**Magnesium-dependent phosphatase 1 (Mdp1), Rattus norvegicus [D4A4U3]**

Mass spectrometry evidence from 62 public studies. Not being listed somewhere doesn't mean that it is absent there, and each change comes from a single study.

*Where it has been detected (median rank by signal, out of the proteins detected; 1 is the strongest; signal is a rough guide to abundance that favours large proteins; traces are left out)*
trigeminal ganglion [no. 700 of 4800 (1 study)]
cerebellum molecular layer [no. 750 of 5100 (1 study)]
cerebellar white matter [no. 760 of 4900 (1 study)]
plantaris muscle [no. 440 of 1100 (1 study)]
PC12 cells [no. 870 of 3700 (2 studies, 620 to 1100)]
heart [no. 1100 of 4600 (5 studies, 830 to 3400)]
tibialis anterior muscle [no. 410 of 640 (1 study)]
lung [no. 1500 of 7600 (2 studies, 1400 to 1500)]
urine [no. 740 of 1900 (1 study)]
skeletal muscle [no. 1100 of 3400 (1 study)]
prostate [no. 1200 of 3900 (1 study)]
ovary [no. 980 of 2400 (1 study)]
right atrium [no. 1500 of 5700 (1 study)]
cerebral cortex [no. 1400 of 3900 (1 study)]
left ventricle [no. 1600 of 5400 (1 study)]
right ventricle [no. 1600 of 5300 (1 study)]
left atrium [no. 1700 of 5600 (1 study)]
kidney [no. 1800 of 6200 (4 studies, 1300 to 2700)]
heart left ventricle [no. 1400 of 3300 (4 studies, 930 to 2200)]
oligodendrocyte precursor cells [no. 1600 of 3400 (1 study)]
thymus [no. 1700 of 3800 (1 study)]
nucleus accumbens [no. 2100 of 5900 (2 studies, 1600 to 2700)]
hippocampus [no. 1900 of 4600 (8 studies, middle half 1800 to 2700)]
cardiomyocytes [no. 1900 of 4000 (3 studies, 1800 to 2800)]
brain [no. 1800 of 3600 (4 studies, 1100 to 2800)]
liver [no. 2000 of 3900 (6 studies, 820 to 2100)]
cardiac fibroblasts [no. 1700 of 2800 (1 study)]
testis [no. 2500 of 5600 (1 study)]
spinal cord [no. 2800 of 6700 (2 studies, 2600 to 2900)]
RCS cells [no. 2100 of 3400 (1 study)]
primitive heart tube [no. 3100 of 7100 (1 study)]
atrial cardiomyocytes [no. 2500 of 4400 (1 study)]
neocortex [no. 2100 of 3300 (1 study)]
submandibular gland [no. 2600 of 4700 (1 study)]
astrocytes [no. 2500 of 3700 (1 study)]
neurointermediate lobe of pituitary [no. 3500 of 7300 (2 studies, 3200 to 3800)]
frontal cortex [no. 3200 of 5800 (2 studies, 2300 to 4100)]
kidney tubules [no. 3300 of 5900 (1 study)]
INS-1 cells [no. 3200 of 5000 (1 study)]
bone marrow mesenchymal stromal cells [no. 3800 of 7300 (1 study)]
glomerulus [no. 3600 of 6200 (1 study)]
cortical neurons [no. 3200 of 4700 (1 study)]
heart primordium [no. 4000 of 7200 (1 study)]
INS-1E cells [no. 6400 of 10000 (1 study)]

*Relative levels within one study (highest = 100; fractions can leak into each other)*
skeletal muscle 100, lung 79, kidney 78, testis 37

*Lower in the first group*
angiotumoroids of primary rat breast tumor cells co-cultured with adipose-derived microvascular fragments in low-attachment culture vs spheroids of rat adipose-derived microvascular fragments grown in low-attachment culture; angiotumoroid (tumor cells plus microvascular fragments) vs microvascular fragment spheroid: 3.7x (n=4)
neonatal rat ventricular myocytes in culture; Tbx18 transduction vs GFP transduction: 1.3x (n=5)

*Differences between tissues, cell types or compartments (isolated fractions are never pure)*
femoral bone tissue of rats; defect callus with scaffold vs contralateral bone, diabetic rats, 21 days: 1.4x higher (n=4)
Rattus norvegicus INS-1E cells; cytoplasm vs total lysate: 1.9x higher (n=3)
Rattus norvegicus; kidney vs liver: 1.8x lower (n=3)
Rattus norvegicus; testis vs kidney: 2x lower (n=4)
Rattus norvegicus; testis vs liver: 3.1x lower (n=3)